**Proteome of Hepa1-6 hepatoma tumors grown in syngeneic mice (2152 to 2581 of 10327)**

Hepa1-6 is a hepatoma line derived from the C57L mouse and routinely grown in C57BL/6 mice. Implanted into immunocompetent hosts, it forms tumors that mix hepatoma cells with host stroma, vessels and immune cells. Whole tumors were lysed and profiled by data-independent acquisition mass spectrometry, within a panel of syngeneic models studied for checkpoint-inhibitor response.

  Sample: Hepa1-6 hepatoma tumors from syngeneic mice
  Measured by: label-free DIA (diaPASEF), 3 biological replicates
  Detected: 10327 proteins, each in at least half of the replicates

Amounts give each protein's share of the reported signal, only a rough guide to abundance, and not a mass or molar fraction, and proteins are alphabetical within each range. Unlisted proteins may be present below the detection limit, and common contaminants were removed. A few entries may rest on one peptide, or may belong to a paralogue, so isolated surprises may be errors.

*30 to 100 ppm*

  Aaas
  Abcb1b
  Abcb7
  Abcb8
  Abcc3
  Abraxas2
  Acaca
  Acad8
  Acox1
  Acox2
  Acp2
  Acp6
  Actr1b
  Ado
  Adpgk
  Aebp1
  Afdn
  Agfg1
  Ahctf1
  Aif1l
  Akr1b8
  Akt2
  Alg2
  Alox5ap
  Ank3
  Appl1
  Armt1
  Arsb
  Asl
  Aspn
  Atg3
  Atp12a
  Atp13a1
  Auh
  B4galnt1
  Bag1
  Bag2
  Bcat2
  Bicd1
  Bid
  Bpgm
  Brk1
  Brox
  Btf3l4
  Ca6
  Carm1
  Casp6
  Casp7
  Ccdc127
  Cd109
  Cd81
  Cd93
  Cdc16
  Cdk5
  Cdk9
  Cebpz
  Celf1
  Cfdp1
  Cfi
  Chd4
  Chil3
  Chlsn
  Chmp2a
  Chmp5
  Ckap5
  Cldn10
  Cldn3
  Clec10a
  Clip1
  Clip2
  Clpx
  Cluh
  Coa7
  Comt
  Cops6
  Cops7a
  Cpd
  Cpsf7
  Cryz
  Csnk1d
  Csrp2
  Ctcf
  Ctnnbl1
  Cuta
  Czib
  Dbt
  Dcaf8
  Ddah2
  Ddx56
  Dis3
  Dlgap4
  Dnajc7
  Dnajc8
  Dnmt1
  Dock1
  Dock7
  Ech1
  Efemp2
  Efhd1
  Egfr
  Eif2d
  Elp1
  Elp3
  Emc4
  Eml4
  Enoph1
  Eogt
  Epha7
  Eps8l1
  Exoc4
  Exosc3
  Exosc4
  Exosc9
  Fadd
  Fam114a2
  Fam162a
  Fam91a1
  Fam98a
  Fbln1
  Fbxo22
  Fcer1g
  Fcho2
  Fhl1
  Fnbp1l
  Fnbp4
  Frg1
  Ftsj3
  Fundc2
  Fzr1
  Gabarapl1
  Galk2
  Gapvd1
  Gatd1
  Gca
  Gfpt2
  Gfus
  Gimap4
  Glyr1
  Gm2a
  Gmppa
  Gng5
  Gns
  Grwd1
  Gsk3b
  Gspt2
  Gtf2f2
  H2-DMa
  H2-K1
  H6pd
  Hat1
  Hbb-y
  Hgsnat
  Hk3
  Hpcal1
  Hsdl1
  Huwe1
  Impa2
  Inava
  Irf2bp1
  Irf3
  Isg15
  Itga1
  Itgam
  Itgb5
  Iyd
  Jagn1
  Kdm1a
  Kif11
  Kif1c
  Kifc1
  Klrg2
  Kpna1
  Lamb2
  Lamp2
  Lancl1
  Letm1
  Lrrc40
  Lsm7
  Ltf
  Ly75
  Lyrm2
  Magt1
  Map3k19
  Map4k4
  Mapk14
  Mbnl2
  Mdp1
  Memo1
  Mesd
  Mettl26
  Mix23
  Mlkl
  Mmp12
  Mmut
  Mon2
  Mpc2
  Mpo
  Mrpl22
  Mrpl23
  Mrpl28
  Mrpl35
  Mrpl38
  Mrpl39
  Mrpl41
  Mrpl46
  Mrpl47
  Mrpl50
  Mrpl9
  Mrps18b
  Mrps25
  Mrps35
  Msh6
  Msrb3
  mt-Co3
  Mtch1
  Myg1
  Myh8
  Myo6
  Naa25
  Nars2
  Nat10
  Ncbp1
  Ncf2
  Ndufb2
  Ndufb3
  Ndufb4
  Nelfb
  Nfyb
  Nherf2
  Nhlrc2
  Nisch
  Nit1
  Nktr
  Nmt1
  Noc2l
  Nod2
  Nol11
  Nol6
  Nop10
  Npl
  Nptn
  Nrbp1
  Nrm
  Nt5c3a
  Nt5dc3
  Nudt2
  Nudt4
  Nup107
  Nup133
  Nup37
  Nup58
  Nup62
  Nxf1
  Osbpl9
  Oxsm
  P03987 – Ig gamma-3 chain C region
  P06330 – Ig heavy chain V region AC38 205.12
  Pald1
  Palld
  Palmd
  Parn
  Pawr
  Pbrm1
  Pcyox1
  Pcyox1l
  Pdap1
  Pdcd4
  Pdcl3
  Pde12
  Pef1
  Pfdn5
  Pigk
  Pir
  Pitpnm1
  Pkp3
  Plaa
  Plbd2
  Plcg1
  Plod1
  Plrg1
  Plscr1
  Plxnb2
  Pnkp
  Pnn
  Polr2b
  Polr2c
  Pom121
  Pon1
  Pon2
  Ppif
  Ppm1a
  Ppp4r1
  Ppp6c
  Ppp6r3
  Prpsap1
  Psip1
  Psmb7
  Psmf1
  Ptgr3
  Ptpn23
  Pttg1ip
  Pum1
  Pum2
  Pycr1
  Q3UE31 – Uncharacterized protein KIAA0930 homolog
  Q91V76 – Ester hydrolase C11orf54 homolog
  Qtrt1
  Rab4b
  Rab9a
  Rabep2
  Rabggta
  Ralgapb
  Ranbp3
  Rap2a
  Rbfox2
  Rbm15
  Rbm17
  Rbm26
  Rbx1
  Rcn1
  Rfc2
  Rfk
  Rhob
  Ric8a
  Rmdn3
  Rnase4
  Romo1
  Rplp1
  Rragb
  Rragd
  Rrp12
  Rrp1b
  Rrs1
  S100a8
  Sbds
  Scamp2
  Scamp3
  Scrib
  Seh1l
  Selenof
  Serpinb8
  Serpine1
  Serpinf1
  Serping1
  Sf3b4
  Sh2d3c
  Sh3bgrl2
  Sh3bp1
  Sh3glb2
  Shtn1
  Slc22a16
  Slc25a17
  Slc30a4
  Slc35b2
  Slirp
  Smarce1
  Smc2
  Snrpc
  Sntb2
  Snw1
  Snx18
  Spag7
  Spta1
  Srpk1
  Ssbp1
  Stx12
  Sumo1
  Sun1
  Supt6h
  Svil
  Tbl3
  Tecpr1
  Thoc2
  Thumpd3
  Timm13
  Timm23
  Timm8b
  Tmem11
  Tmem165
  Tns4
  Tomm22
  Tpp1
  Trip12
  Trmt11
  Tsg101
  Tubb1
  Tubb4a
  Txndc9
  Tyw1
  Uap1
  Ubfd1
  Ubl4a
  Ubl5
  Ublcp1
  Ubtf
  Ubxn7
  Ufl1
  Ugt1a7
  Uqcc2
  Uqcrq
  Urod
  Usp47
  Utp15
  Utp18
  Utp20
  Utp4
  Utp6
  Vkorc1l1
  Vps36
  Wdfy1
  Wdr11
  Wdr12
  Wdr18
  Wdr75
  Wdr77
  Wdr91
  Xab2
  Xpnpep3
  Xpo5
  Xpo7
  Xrcc5
  Yes1
  Yipf5
  Ykt6
  Yme1l1
  Zc3hav1
  Zcchc8
  Zcchc9
  Zfr
  Znf622